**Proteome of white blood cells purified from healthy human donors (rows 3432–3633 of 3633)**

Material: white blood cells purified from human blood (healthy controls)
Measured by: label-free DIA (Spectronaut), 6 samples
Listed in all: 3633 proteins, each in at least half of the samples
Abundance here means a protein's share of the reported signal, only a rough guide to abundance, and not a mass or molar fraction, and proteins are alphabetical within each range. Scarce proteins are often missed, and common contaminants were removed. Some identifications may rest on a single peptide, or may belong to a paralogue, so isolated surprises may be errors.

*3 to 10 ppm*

ABCF2
ABHD4
AIDA
ALDH5A1
ALG1
AMDHD2
AOAH
ARHGEF12
ARID3B/ARID3A
ARMH3
ASPM
ASPSCR1
AVL9
B4GALT7
BCL2
BCR
BPNT2
BST2
CAMK4
CARM1
CCDC47
CD8B2/CD8B
CDC42BPB
CEBPE
CLPP
CRP
DDX50
EFEMP1
EMC10
EXOSC2
FAM241A
FBXO22
FCGR1A
FLAD1
FUCA2
GALE
GALK2
GATD3
GMPPA
GNAI1
IGHE
IGHV5-51
ILVBL
INTS14
ITCH
ITIH2
LEMD3
LILRA2
LRRC57
MAEA
MAN2A1
MCCC2
MIA2
MPV17
MRPL38
MRPL49
MRPS31
MT-CO3
N4BP1
NDUFV2
NELFE
NHEJ1
NIFK
NOSIP
PAPOLA/PAPOLB
PCBD2
PDCD11
PPM1H
PRKX
PRP4K
PSME4
RALGAPA2
RAPGEF2
RBM12
RBM14
RCN1
RFC1
RFLNB
RRP9
S100B
SEPHS1
SF3B4
SIRT3
SLC10A7
SLC4A2
SLCO4C1
SMC4
SOS2
SYNJ1
TAB1
TADA2B
TASOR
TCF7/TCF7L1/TCF7L2/…
THEM6
TIMM9
TMEM126A
TNIK
TPRKB
TTC9
UACA
UPF3B
VPS28
VPS50
ZC3H7B
ZFP91
ZFYVE26

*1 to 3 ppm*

ACADS
ADA
APOL1
C2orf76
CD99
CISD1
CLEC2L
COCH
COMMD5
CSGALNACT2
DAPK2
DCUN1D5
DIMT1
DNMT1
DNTTIP1
ELP1
ENGASE
FERMT2
FFAR2
FTSJ3
GDAP2
GGACT
GOLPH3L
GRK3
HACD2
HDAC6
HTATSF1
IGKV1-27
JCHAIN
JPT1
KCNA2/KCNA3/KCNA1
KIAA0930
KIAA2013
KIF13A
KSR1
LHPP
LMTK2
LRRC32
MAN2A2
MAP3K4
MAP3K7
MRPL30
MRPL39
MRRF
MSH2
MTMR14
MTSS1
NAGA
NELFB
OSBPL1A
PLEKHO1
PLS1
PPCDC
PPOX
PPP4R1
PRKACA
PRKAG1
PROSER2
PTER
RBM38
REXO2
RNASEH2B
RPS6KB1
SAP30BP
SCAMP1
SEC24B
SERPING1
SH3PXD2A
SIK3
SLC25A52/SLC25A51
SLC37A1
SLC43A3
SMAP
TARS3
TAX1BP1
TBC1D2B
TCEAL3
TCL1A
TECPR1
TMBIM6
TMEM164
TOMM34
TPD52
TPK1
TRAF6
TRANK1
TRAPPC6B
TRMT112
ULK3
UNC93B1
XPO5
YTHDC2
ZC3H11A
ZDHHC18
ZFAND1
ZNF185